# Sodium:solute symporter family protein (SAUSA300_0314), Staphylococcus aureus

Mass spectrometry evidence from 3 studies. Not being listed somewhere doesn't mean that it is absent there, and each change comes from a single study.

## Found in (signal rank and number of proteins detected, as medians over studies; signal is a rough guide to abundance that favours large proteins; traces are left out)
- cultured cells — #1200 of 1900 (1 study)

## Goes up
- 6 h vs 3 h of growth — cells of Staphylococcus aureus USA300 LAC grown in TSB — quantified only in 6 h (n=4)
- 16 h vs 3 h of growth — cells of Staphylococcus aureus USA300 LAC grown in TSB — quantified only in 16 h (n=4)
- growth on bovine serum vs growth on BHI — Staphylococcus aureus JE2 (MRSA) cultures grown on agar — quantified only in Serum (n=5)

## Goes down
- 6 µM L15 (5 h) vs DMSO — Staphylococcus aureus USA300 Lac (JE2) cells — 2.6x (n=4)
- growth in milk vs growth on bovine serum — Staphylococcus aureus JE2 (MRSA) cultures grown on agar — quantified only in Serum (n=5)